## Mus musculus Hsp90ab1 Heat shock protein HSP 90-beta (entries 1 to 233 of 701)

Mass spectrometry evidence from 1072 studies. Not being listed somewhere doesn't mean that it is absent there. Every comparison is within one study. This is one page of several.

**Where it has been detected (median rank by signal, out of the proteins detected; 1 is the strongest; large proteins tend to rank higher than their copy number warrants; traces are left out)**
blood progenitor cells [#1 of 8300 (1 study)]
head [#1 of 5800 (1 study)]
Ba/F3 cells [#1 of 4900 (3 studies)]
spermatogonia [#2 of 5900 (2 studies, 1 to 2)]
spermatocytes [#2 of 7000 (1 study)]
ML-1 cells [#3 of 7000 (1 study)]
E0771 cells [#3 of 6000 (1 study)]
LM3 cells [#3 of 5800 (1 study)]
lung adenocarcinoma cells [#3 of 5500 (1 study)]
Th2 cells [#4 of 7200 (2 studies, 2 to 6)]
B16 cells [#4 of 5600 (1 study)]
neocortex [#4 of 5100 (1 study)]
gastruloids [#4 of 5000 (1 study)]
MPC3 cells [#3 of 2500 (1 study)]
lymph node T cells [#5 of 7000 (1 study)]
preCFU-E bone marrow progenitors [#4 of 4400 (1 study)]
embryo [#4 of 5400 (2 studies, 2 to 7)]
MutuDC cells [#5 of 6400 (1 study)]
KPK cells [#4 of 3700 (1 study)]
lung tumor-derived cells [#3 of 1800 (1 study)]
Hoxb8 progenitor cells [#5 of 4800 (1 study)]
kidney medullary cells [#5 of 4200 (1 study)]
MEF cells [#6 of 5100 (1 study)]
activated splenocytes [#6 of 5000 (1 study)]
embryonic stem cells [#6 of 4900 (26 studies, middle half 2 to 10)]
bone marrow inflammatory monocytes [#7 of 6700 (1 study)]
preMegE bone marrow progenitors [#6 of 4200 (1 study)]
posterior presomitic mesoderm [#8 of 7400 (1 study)]
LLC cells [#7 of 5500 (1 study)]
pancreatic epithelial cells [#7 of 5400 (1 study)]
activated B cells [#8 of 7800 (2 studies, 8 to 9)]
mIMCD-3 cells [#7 of 5100 (2 studies, 6 to 8)]
neural progenitor cells [#5 of 2400 (3 studies, 2 to 6)]
anterior presomitic mesoderm [#9 of 7500 (1 study)]
BMA3.1A7 cells [#8 of 5500 (1 study)]
hepatoma cells [#10 of 8600 (1 study)]
neural stem cells [#6 of 3600 (4 studies, 3 to 15)]
bEnd.3 cells [#8 of 5300 (2 studies)]
activated CD4+ T cells [#8 of 4600 (2 studies, 5 to 10)]
cardiac outflow tract [#9 of 6200 (1 study)]
NCU10K cells [#7 of 3600 (1 study)]
Neuro-2a cells [#7 of 3500 (3 studies, 4 to 7)]
ovary [#10 of 6900 (2 studies, 7 to 13)]
spinal cord neural stem cells [#9 of 5400 (1 study)]
cytotoxic T cells [#10 of 6600 (5 studies, 4 to 13)]
T-cell blasts [#8 of 4100 (1 study)]
CLU177 cells [#8 of 4100 (1 study)]
NSC-34 cells [#10 of 6300 (1 study)]
tenocytes [#10 of 6200 (1 study)]
somites [#11 of 7500 (1 study)]
C2C12 cells [#9 of 4900 (3 studies, 8 to 17)]
J774A.1 cells [#8 of 3200 (2 studies, 6 to 9)]
muscle satellite cells [#7 of 2700 (1 study)]
late 1-cell embryo [#10 of 5200 (2 studies, 6 to 14)]
BV-2 cells [#11 of 6000 (5 studies, 9 to 23)]
pluripotent stem cells [#12 of 7000 (1 study)]
retinal progenitor cells [#10 of 4700 (1 study)]
dorsal root ganglion [#13 of 7900 (3 studies, 11 to 27)]
fetal liver HSPCs [#9 of 3800 (1 study)]
AML cells [#11 of 5600 (1 study)]
leukemia stem cells [#12 of 6100 (2 studies, 9 to 14)]
blastocyst [#10 of 4200 (5 studies, 1 to 15)]
NIH-3T3 cells [#10 of 4600 (8 studies, middle half 10 to 12)]
spleen T cells [#9 of 3300 (1 study)]
fibroblasts [#13 of 6400 (2 studies, 4 to 22)]
embryonic cerebral cortex [#13 of 6200 (2 studies, 6 to 20)]
round spermatids [#13 of 6100 (2 studies, 9 to 17)]
RAW264.7 cells (Mus musculus with Streptococcus suis) [#9 of 2800 (1 study)]
thymus [#15 of 7800 (3 studies, 2 to 31)]
spinal cord stem cell cultures [#12 of 4900 (1 study)]
cortical cultures (Mus musculus with Human alphaherpesvirus 1) [#11 of 4100 (1 study)]
liver endothelial cells [#11 of 4100 (1 study)]
intestinal organoids [#12 of 4600 (3 studies, 12 to 32)]
hematopoietic stem cells [#7 of 1500 (3 studies, 3 to 7)]
embryonic fibroblasts [#12 of 4800 (26 studies, middle half 8 to 26)]
lung tumor [#13 of 5000 (2 studies, 6 to 20)]
bone marrow pro/pre-B cells [#12 of 4200 (1 study)]
CD8+ T cells [#15 of 6500 (15 studies, middle half 8 to 23)]
tail tendon [#9 of 2300 (1 study)]
Pfa1 cells [#12 of 4100 (1 study)]
skin fibroblasts [#14 of 5400 (1 study)]
cardiac endothelial cells [#9 of 2100 (1 study)]
small cell lung cancer cells [#15 of 5700 (1 study)]
IMG microglial cells [#18 of 7700 (2 studies, 8 to 27)]
Th17 cells [#14 of 4600 (2 studies, 13 to 14)]
MIN6 cells [#15 of 5600 (2 studies, 10 to 20)]
Y1 cells [#12 of 3400 (1 study)]
B cells [#16 of 6000 (3 studies, 8 to 34)]
midbrain [#15 of 5100 (1 study)]
bone marrow stromal cells [#6 of 800 (1 study)]
late 2-cell embryo [#16 of 5200 (2 studies, 14 to 17)]
cortical neurons [#15 of 4900 (9 studies, middle half 12 to 29)]
forebrain excitatory neurons [#15 of 4700 (1 study)]
cortical thymic epithelial cells [#12 of 2900 (1 study)]
pre-B cells [#12 of 3000 (2 studies, 4 to 21)]
cortical neurons (Mus musculus with West Nile virus) [#16 of 4800 (1 study)]
spinal cord macrophages [#21 of 8400 (1 study)]
GT1-7 cells [#14 of 3700 (1 study)]
glomeruli [#24 of 9700 (1 study)]
inhibitory forebrain neurons [#15 of 3800 (1 study)]
spleen B cells [#19 of 5900 (2 studies, 17 to 21)]
AML12 cells [#16 of 4100 (3 studies, 14 to 24)]
testis [#18 of 5200 (9 studies, middle half 9 to 32)]
Pfa1 embryonic fibroblasts [#11 of 1900 (1 study)]
Hoxb8-FL cells [#13 of 2600 (1 study)]
osteoclasts [#15 of 3400 (1 study)]
spleen [#20 of 6100 (13 studies, middle half 14 to 35)]
3T3-L1 adipocytes [#14 of 3000 (1 study)]
MII oocytes [#16 of 3800 (4 studies, 7 to 87)]
naive CD8+ T cells [#18 of 4700 (2 studies, 13 to 23)]
natural killer cells [#18 of 4600 (2 studies, 13 to 23)]
CD4+ T cells [#21 of 6100 (9 studies, middle half 12 to 22)]
muscle stem cells [#21 of 5900 (2 studies)]
hippocampal CA pyramidal cell layer [#17 of 3800 (1 study)]
T cells [#20 of 5100 (4 studies, 13 to 36)]
suprachiasmatic nucleus [#11 of 1500 (1 study)]
J774A.1 cells (Mus musculus with Mycobacterium smegmatis) [#6 of 430 (1 study)]
cortical projection neurons [#11 of 1400 (1 study)]
B16-F10 cells [#25 of 7400 (1 study)]
RAW264.7 cells [#18 of 3800 (6 studies, 11 to 75)]
splenic CD4+ T cells [#12 of 1700 (1 study)]
γδT17 cells [#23 of 6100 (1 study)]
bone marrow monocytes [#19 of 4100 (1 study)]
lung fibroblasts [#25 of 7100 (1 study)]
distal colon [#23 of 6000 (1 study)]
RIL-175 cells [#13 of 1900 (1 study)]
proximal colon [#23 of 5900 (1 study)]
primary neurons [#22 of 5000 (2 studies, 21 to 22)]
neuroblastoma tumor [#28 of 8200 (2 studies, 12 to 43)]
hippocampal neurons [#26 of 7300 (2 studies, 14 to 38)]
naive CD4+ T cells [#18 of 3500 (4 studies, 8 to 21)]
LSK hematopoietic stem and progenitor cells [#12 of 1500 (1 study)]
gastric epithelial cells [#21 of 4400 (1 study)]
abscess interface (Mus musculus with Staphylococcus aureus) [#15 of 2200 (1 study)]
mammary tumor cells [#17 of 2800 (2 studies, 9 to 25)]
immortalized macrophages [#19 of 3400 (2 studies, 6 to 32)]
cortico-hippocampal neurons [#20 of 3800 (1 study)]
pericytes [#23 of 5000 (1 study)]
dentate gyrus granule cell layer [#20 of 3700 (1 study)]
N9 microglia [#26 of 6300 (1 study)]
kidney glomerulus [#31 of 8800 (1 study)]
hippocampal slice culture [#14 of 1800 (1 study)]
granulosa cells [#19 of 3200 (1 study)]
TtT/GF cells [#15 of 2000 (1 study)]
small intestine [#26 of 5200 (3 studies, 15 to 29)]
C2C12 myoblasts [#15 of 1700 (1 study)]
peritoneal exudate cells [#25 of 4700 (1 study)]
morula [#18 of 2400 (4 studies, 8 to 30)]
microglia [#28 of 5600 (10 studies, middle half 22 to 41)]
hematopoietic progenitor cells [#30 of 6600 (1 study)]
dorsal root ganglion macrophages [#16 of 1900 (1 study)]
CGR8 cells [#29 of 6000 (1 study)]
induced regulatory T cells [#23 of 3800 (1 study)]
iKras PDAC cells [#27 of 5100 (1 study)]
colon (Mus musculus with Citrobacter rodentium) [#26 of 4700 (1 study)]
glomerular endothelial cells [#24 of 4000 (1 study)]
jejunum [#26 of 4500 (4 studies, 20 to 390)]
podocytes [#29 of 5500 (2 studies, 28 to 30)]
pancreatic cancer cells [#34 of 7100 (1 study)]
KP-1 cells [#25 of 3600 (1 study)]
preosteoclasts [#31 of 5600 (1 study)]
lymph node fibroblastic reticular cells [#22 of 2800 (1 study)]
liver sinusoidal endothelial cells [#34 of 6500 (1 study)]
colon crypt stem cells [#17 of 1600 (1 study)]
alveolar macrophages [#27 of 4000 (1 study)]
ventral tegmental area [#25 of 3200 (1 study)]
pancreatic islets [#34 of 5500 (7 studies, 20 to 190)]
diaphragm [#36 of 6100 (1 study)]
cortical cultures [#24 of 2700 (2 studies, 11 to 37)]
reprogrammed hepatocytes [#29 of 3800 (1 study)]
primary myoblasts [#34 of 5000 (2 studies, 27 to 40)]
lineage-negative bone marrow cells [#30 of 4000 (1 study)]
kidney cortex [#20 of 1800 (1 study)]
cortical GFP-negative cells [#30 of 3900 (2 studies, 28 to 33)]
calvarial osteoblasts [#34 of 4800 (1 study)]
brainstem [#34 of 5000 (2 studies, 26 to 43)]
circle of Willis [#31 of 4000 (1 study)]
orthotopic ovarian tumor [#15 of 930 (1 study)]
kidney abscess (Mus musculus with Staphylococcus aureus) [#23 of 2100 (1 study)]
peritoneal macrophages [#42 of 6800 (1 study)]
cultured microglia [#43 of 7000 (1 study)]
PMJ2-R cells [#10 of 370 (1 study)]
cancer-associated fibroblasts [#39 of 5500 (1 study)]
peritoneal mast cells [#36 of 4700 (1 study)]
large intestine [#45 of 7300 (1 study)]
hypothalamus [#33 of 3900 (9 studies, middle half 18 to 60)]
submandibular gland [#33 of 3900 (1 study)]
Paneth cells [#36 of 4600 (1 study)]
back skin [#32 of 3600 (1 study)]
splenic red pulp macrophages [#43 of 6400 (1 study)]
embryonic heart ventricle [#12 of 500 (1 study)]
C2C12 myotubes [#33 of 3700 (4 studies, 3 to 110)]
bone marrow [#28 of 2600 (5 studies, 14 to 67)]
pancreatic cancer organoids [#39 of 5100 (1 study)]
activated T cells [#26 of 2300 (1 study)]
embryo head [#47 of 7400 (1 study)]
stomach [#48 of 7700 (3 studies, 41 to 50)]
forearm bone [#44 of 6400 (1 study)]
lens [#30 of 3100 (2 studies, 25 to 36)]
forepaw [#33 of 3500 (1 study)]
colon absorptive progenitor cells [#23 of 1600 (1 study)]
forebrain [#41 of 4700 (2 studies, 16 to 66)]
cecum [#39 of 4200 (1 study)]
bone marrow-derived macrophages [#36 of 3600 (13 studies, middle half 22 to 46)]
ileum [#24 of 1600 (3 studies, 15 to 38)]
calvaria [#41 of 4600 (1 study)]
sublingual gland [#38 of 3900 (1 study)]
glomerulus [#40 of 4100 (4 studies, 26 to 290)]
mast cells [#51 of 6600 (1 study)]
hepatocellular carcinoma tumor [#21 of 1100 (1 study)]
colonic mucus [#25 of 1500 (1 study)]
bone marrow-derived dendritic cells [#34 of 2900 (2 studies, 28 to 41)]
mini-oocytes [#51 of 6000 (1 study)]
cecal submucosal edema [#30 of 2100 (1 study)]
paw skin [#56 of 6900 (2 studies, 40 to 71)]
mesangial cells [#41 of 3500 (1 study)]
colon tuft cells [#20 of 830 (1 study)]
EpH4 cells [#30 of 1800 (1 study)]
colon [#41 of 3300 (12 studies, middle half 27 to 46)]
colon secretory progenitor cells [#24 of 1100 (1 study)]
adipose tissue [#58 of 6500 (1 study)]
dendritic cells [#17 of 560 (1 study)]
cortical astrocytes [#45 of 3900 (2 studies, 15 to 75)]
bone marrow-derived dendritic cells (Mus musculus with Murine coronavirus) [#37 of 2600 (1 study)]
blood basophils [#45 of 3700 (1 study)]
pelvis [#58 of 6100 (1 study)]
peripheral nerve [#41 of 2900 (1 study)]
brain [#50 of 4400 (48 studies, middle half 37 to 78)]
gonadal adipose tissue [#61 of 6400 (1 study)]
thalamus [#55 of 5200 (2 studies, 33 to 77)]
lung [#54 of 5000 (22 studies, middle half 30 to 70)]
colon enterocytes [#30 of 1500 (1 study)]
nucleus pulposus [#51 of 4300 (1 study)]